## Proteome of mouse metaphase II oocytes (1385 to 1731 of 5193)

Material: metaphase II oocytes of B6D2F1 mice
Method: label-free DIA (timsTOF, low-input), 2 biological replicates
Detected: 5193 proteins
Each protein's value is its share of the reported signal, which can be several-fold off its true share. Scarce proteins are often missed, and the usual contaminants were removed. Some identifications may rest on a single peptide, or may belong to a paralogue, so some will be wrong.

| gene | abundance (ppm) | detected in |
| --- | --- | --- |
| Lnpk | 100 | 2/2 |
| Abhd4 | 100 | 2/2 |
| Sergef | 100 | 2/2 |
| Coro1b | 100 | 2/2 |
| C1qbp | 100 | 2/2 |
| Tsn | 100 | 2/2 |
| Gfpt1 | 100 | 2/2 |
| Ube2l3 | 100 | 2/2 |
| Pnpt1 | 100 | 2/2 |
| Pttg1ip | 100 | 2/2 |
| Ermp1 | 100 | 2/2 |
| Naca | 100 | 2/2 |
| Map1lc3a | 100 | 2/2 |
| Hmox2 | 100 | 2/2 |
| Pcyox1 | 100 | 2/2 |
| Fars2 | 100 | 2/2 |
| Ddx4 | 100 | 2/2 |
| Ppp6r1 | 100 | 2/2 |
| Tulp3 | 100 | 2/2 |
| Ddx5 | 100 | 2/2 |
| Fbxo38 | 100 | 2/2 |
| Rac3 | 100 | 2/2 |
| Brox | 100 | 2/2 |
| Ptgfrn | 100 | 2/2 |
| Fxr2 | 100 | 2/2 |
| Map2k1 | 100 | 2/2 |
| Ptges3 | 100 | 2/2 |
| Gpaa1 | 100 | 2/2 |
| Trip12 | 100 | 2/2 |
| Lrrc8e | 100 | 2/2 |
| Spcs2 | 99 | 2/2 |
| Mapk8 | 99 | 2/2 |
| Ctnna1 | 99 | 2/2 |
| Rab9a | 99 | 2/2 |
| Acad9 | 99 | 2/2 |
| Hikeshi | 99 | 2/2 |
| Hdlbp | 99 | 2/2 |
| Tinf2 | 99 | 2/2 |
| Sirt5 | 99 | 2/2 |
| Tmem109 | 99 | 2/2 |
| Hnrnpd | 98 | 2/2 |
| Ssb | 98 | 2/2 |
| Kit | 98 | 2/2 |
| Nploc4 | 98 | 2/2 |
| Api5 | 98 | 2/2 |
| Pam16 | 98 | 2/2 |
| Itpr1 | 98 | 2/2 |
| Rps6 | 98 | 2/2 |
| Tmem126a | 98 | 2/2 |
| Esrp1 | 98 | 2/2 |
| Snrpa1 | 98 | 2/2 |
| Rabac1 | 98 | 2/2 |
| Pacs1 | 98 | 2/2 |
| Cog5 | 98 | 2/2 |
| Eps15l1 | 98 | 2/2 |
| Rnf141 | 98 | 2/2 |
| Kpna4 | 98 | 2/2 |
| Nudt8 | 97 | 2/2 |
| Rnmt | 97 | 2/2 |
| Ssr1 | 97 | 2/2 |
| Psrc1 | 97 | 2/2 |
| Snx18 | 97 | 2/2 |
| Pigt | 97 | 2/2 |
| Elavl2 | 97 | 2/2 |
| Pfas | 97 | 2/2 |
| Amfr | 97 | 2/2 |
| Btg4 | 97 | 2/2 |
| Nbr1 | 97 | 2/2 |
| Msh6 | 97 | 2/2 |
| Mcm7 | 96 | 2/2 |
| Tmod3 | 96 | 2/2 |
| Pdcd10 | 96 | 2/2 |
| Anxa11 | 96 | 2/2 |
| Mtor | 96 | 2/2 |
| Egln1 | 96 | 2/2 |
| Wdr20 | 96 | 2/2 |
| Mpst | 96 | 2/2 |
| Aak1 | 96 | 2/2 |
| Mtus1 | 96 | 2/2 |
| Eftud2 | 96 | 2/2 |
| Alg10b | 96 | 2/2 |
| Zfyve16 | 96 | 2/2 |
| Prpf6 | 96 | 2/2 |
| Nck1 | 96 | 2/2 |
| Armc1 | 95 | 2/2 |
| Dcxr | 95 | 2/2 |
| S100a9 | 95 | 2/2 |
| Dcaf11 | 95 | 2/2 |
| Fmnl3 | 95 | 2/2 |
| Tecr | 95 | 2/2 |
| Strip1 | 95 | 2/2 |
| Rpl10a | 95 | 2/2 |
| Commd2 | 95 | 2/2 |
| Lclat1 | 95 | 2/2 |
| Yipf6 | 95 | 2/2 |
| Poc1a | 95 | 2/2 |
| Pqbp1 | 94 | 2/2 |
| Nfs1 | 94 | 2/2 |
| Setx | 94 | 1/2 |
| Cd2bp2 | 94 | 2/2 |
| Rimkla | 94 | 2/2 |
| Rps27 | 94 | 2/2 |
| Cpsf3 | 94 | 2/2 |
| Sap30 | 94 | 2/2 |
| Snx11 | 94 | 2/2 |
| Dbi | 94 | 2/2 |
| Myo1c | 94 | 2/2 |
| Men1 | 94 | 2/2 |
| Psmc4 | 94 | 2/2 |
| Tpm1 | 94 | 2/2 |
| Tax1bp1 | 93 | 2/2 |
| Camsap3 | 93 | 2/2 |
| Lrrfip2 | 93 | 2/2 |
| Gcn1 | 93 | 2/2 |
| Cars2 | 93 | 2/2 |
| Tma7 | 93 | 2/2 |
| Uba3 | 93 | 2/2 |
| Ykt6 | 93 | 2/2 |
| Ankrd17 | 92 | 2/2 |
| Lman1 | 92 | 2/2 |
| Mapk9 | 92 | 2/2 |
| Dhrs13 | 92 | 2/2 |
| Pip4k2c | 92 | 2/2 |
| Pex6 | 92 | 2/2 |
| Smc4 | 92 | 2/2 |
| Ndufc2 | 92 | 2/2 |
| Ipo7 | 92 | 2/2 |
| Psmb8 | 92 | 2/2 |
| Use1 | 92 | 2/2 |
| Lrrc40 | 92 | 2/2 |
| Vamp3 | 92 | 2/2 |
| Bspry | 92 | 2/2 |
| Hacd3 | 92 | 2/2 |
| Mat1a | 92 | 2/2 |
| Tcl1b2 | 91 | 2/2 |
| Iah1 | 91 | 2/2 |
| Flii | 91 | 2/2 |
| Hsdl1 | 91 | 2/2 |
| Aldh5a1 | 91 | 2/2 |
| Amdhd2 | 91 | 2/2 |
| Me1 | 91 | 2/2 |
| Prmt7 | 91 | 2/2 |
| Fdft1 | 91 | 2/2 |
| Tmsb10 | 91 | 2/2 |
| Ptgr1 | 91 | 2/2 |
| Alg5 | 91 | 2/2 |
| Dip2b | 91 | 2/2 |
| Rpl37a | 91 | 2/2 |
| Gale | 91 | 2/2 |
| Aars2 | 91 | 2/2 |
| Trappc5 | 91 | 2/2 |
| Akt3 | 91 | 2/2 |
| Arf6 | 91 | 2/2 |
| Rps17 | 90 | 2/2 |
| Slc35b2 | 90 | 2/2 |
| Ttc5 | 90 | 2/2 |
| Nup98 | 90 | 2/2 |
| Fbxo22 | 90 | 2/2 |
| Pcnp | 90 | 2/2 |
| Psmb3 | 90 | 2/2 |
| Smarca5 | 90 | 2/2 |
| Afap1l2 | 90 | 2/2 |
| Gna11 | 90 | 2/2 |
| Srprb | 89 | 2/2 |
| Mat2a | 89 | 2/2 |
| Rps28 | 89 | 2/2 |
| Hid1 | 89 | 2/2 |
| Eif3j1 | 89 | 2/2 |
| Fam98a | 89 | 2/2 |
| Capza2 | 89 | 2/2 |
| Actb | 89 | 2/2 |
| Tfrc | 89 | 2/2 |
| Kyat3 | 89 | 2/2 |
| Ythdf3 | 89 | 2/2 |
| Smyd3 | 88 | 2/2 |
| Oxct1 | 88 | 2/2 |
| Mtr | 88 | 2/2 |
| Rad23b | 88 | 2/2 |
| Chkb | 88 | 2/2 |
| Fcsk | 88 | 2/2 |
| Golm1 | 88 | 2/2 |
| Ppih | 88 | 2/2 |
| Dhx9 | 88 | 2/2 |
| Itgb1 | 88 | 2/2 |
| Ddx17 | 88 | 2/2 |
| Trappc6b | 88 | 2/2 |
| Znf706 | 88 | 2/2 |
| Rps27l | 87 | 2/2 |
| Ufsp2 | 87 | 2/2 |
| Lamtor1 | 87 | 2/2 |
| Kpna3 | 87 | 2/2 |
| Eefsec | 87 | 2/2 |
| Dera | 87 | 2/2 |
| Tcl1b5 | 87 | 2/2 |
| Atp6v0a2 | 87 | 2/2 |
| Hras | 87 | 2/2 |
| Sarnp | 87 | 2/2 |
| Eif2ak4 | 87 | 2/2 |
| Trps1 | 87 | 2/2 |
| Got1 | 87 | 2/2 |
| Hadh | 87 | 2/2 |
| Vars1 | 86 | 2/2 |
| Kif1a | 86 | 2/2 |
| Vmp1 | 86 | 2/2 |
| Lrpap1 | 86 | 2/2 |
| Ndufb4 | 86 | 2/2 |
| Nup88 | 86 | 2/2 |
| Pdpr | 86 | 2/2 |
| Nif3l1 | 86 | 2/2 |
| Gmnn | 86 | 2/2 |
| Hm13 | 86 | 2/2 |
| Ubxn1 | 86 | 2/2 |
| Paqr6 | 86 | 2/2 |
| Derl1 | 86 | 2/2 |
| Slc35f6 | 86 | 2/2 |
| Fbxo30 | 86 | 2/2 |
| Spats2 | 86 | 2/2 |
| Armc8 | 86 | 2/2 |
| Eif3g | 85 | 2/2 |
| Natd1 | 85 | 2/2 |
| Sh3bgrl3 | 85 | 2/2 |
| Igsf3 | 85 | 2/2 |
| Pde3a | 85 | 2/2 |
| Mtatp8 | 85 | 2/2 |
| Sorbs2 | 85 | 2/2 |
| Rnf25 | 85 | 2/2 |
| Clpp | 85 | 2/2 |
| Wbp2 | 85 | 2/2 |
| Cdh1 | 85 | 2/2 |
| Ccz1 | 85 | 2/2 |
| Afg3l1 | 84 | 2/2 |
| Dlgap5 | 84 | 2/2 |
| Naa15 | 84 | 2/2 |
| Clint1 | 84 | 2/2 |
| Vwa8 | 84 | 2/2 |
| Isca1 | 84 | 2/2 |
| Rpa2 | 84 | 2/2 |
| Eif3f | 84 | 2/2 |
| Phpt1 | 84 | 2/2 |
| Mospd1 | 84 | 2/2 |
| Pgm2 | 84 | 2/2 |
| Hnrnpm | 84 | 2/2 |
| Pbdc1 | 84 | 2/2 |
| Sf3b1 | 84 | 2/2 |
| Rfc4 | 83 | 2/2 |
| Mcm5 | 83 | 2/2 |
| Cope | 83 | 2/2 |
| Atp6v0a1 | 83 | 2/2 |
| Myl6 | 83 | 2/2 |
| Stt3b | 83 | 2/2 |
| Oxsr1 | 83 | 2/2 |
| Erlin2 | 83 | 2/2 |
| Pelo | 83 | 2/2 |
| Sec23ip | 83 | 2/2 |
| Atl3 | 83 | 2/2 |
| Syf2 | 83 | 2/2 |
| Clcc1 | 83 | 2/2 |
| Arfip1 | 83 | 2/2 |
| Sec61g | 82 | 2/2 |
| Necap1 | 82 | 2/2 |
| Akr1b8 | 82 | 2/2 |
| Eif2b5 | 82 | 2/2 |
| Chmp5 | 82 | 2/2 |
| Agr3 | 82 | 2/2 |
| Ddhd2 | 82 | 2/2 |
| Macroh2a2 | 82 | 2/2 |
| Amn1 | 82 | 2/2 |
| Hpcal1 | 82 | 2/2 |
| Gnas | 82 | 2/2 |
| RtcA | 82 | 2/2 |
| Lsm14a | 81 | 2/2 |
| Hsd17b7 | 81 | 2/2 |
| Dnmt3l | 81 | 2/2 |
| Sccpdh | 81 | 2/2 |
| Vps45 | 81 | 2/2 |
| Cdk5rap3 | 81 | 2/2 |
| Ufc1 | 81 | 2/2 |
| Dcps | 81 | 2/2 |
| Pold1 | 81 | 2/2 |
| Psmg1 | 81 | 2/2 |
| Slain1 | 81 | 2/2 |
| Sh3glb1 | 81 | 2/2 |
| Cast | 81 | 2/2 |
| Septin2 | 81 | 2/2 |
| Camk2d | 81 | 2/2 |
| Smim12 | 81 | 2/2 |
| Mpc2 | 81 | 2/2 |
| Nup214 | 81 | 2/2 |
| Stard13 | 81 | 2/2 |
| Lta4h | 80 | 2/2 |
| Ssbp1 | 80 | 2/2 |
| Sytl4 | 80 | 2/2 |
| Gltp | 80 | 2/2 |
| Supv3l1 | 80 | 2/2 |
| Nmral1 | 80 | 2/2 |
| Cobll1 | 80 | 2/2 |
| Pitpna | 80 | 2/2 |
| Gak | 80 | 2/2 |
| Chmp3 | 80 | 2/2 |
| Abhd10 | 80 | 2/2 |
| Epg5 | 80 | 2/2 |
| Nomo1 | 79 | 2/2 |
| Sall4 | 79 | 2/2 |
| Q91V76 | 79 | 2/2 |
| Cul4a | 79 | 2/2 |
| Atp5f1d | 79 | 2/2 |
| Ccdc6 | 79 | 2/2 |
| Mon2 | 79 | 2/2 |
| Tbc1d10a | 79 | 2/2 |
| Tln2 | 79 | 2/2 |
| Thumpd1 | 79 | 2/2 |
| Faim | 79 | 2/2 |
| Patl2 | 79 | 2/2 |
| Rap1b | 79 | 2/2 |
| Nsun2 | 79 | 2/2 |
| Crnkl1 | 79 | 2/2 |
| Naa10 | 78 | 2/2 |
| Cenpe | 78 | 2/2 |
| Pex16 | 78 | 2/2 |
| Lima1 | 78 | 2/2 |
| Grpel1 | 78 | 2/2 |
| Trip13 | 78 | 2/2 |
| Naprt | 78 | 2/2 |
| Pex3 | 78 | 2/2 |
| Pdxp | 78 | 2/2 |
| Erlec1 | 78 | 2/2 |
| Gnai1 | 78 | 2/2 |
| Smu1 | 78 | 2/2 |
| Pepd | 78 | 2/2 |
| Ythdc1 | 78 | 2/2 |
| Cep55 | 77 | 2/2 |
| Rps6ka3 | 77 | 2/2 |
| Rrm1 | 77 | 2/2 |
| Lsr | 77 | 2/2 |
| Slc6a9 | 77 | 2/2 |
| Parp4 | 77 | 2/2 |
| Pex26 | 77 | 2/2 |
| Derl3 | 77 | 2/2 |
| Prkag1 | 76 | 2/2 |
| Tk2 | 76 | 2/2 |
| Lhpp | 76 | 2/2 |
| Rps27a | 76 | 2/2 |
| Sephs2 | 76 | 2/2 |
| Pitpnb | 76 | 2/2 |
| Rbpms2 | 76 | 2/2 |
| Nudt9 | 76 | 2/2 |
| Kct2 | 76 | 2/2 |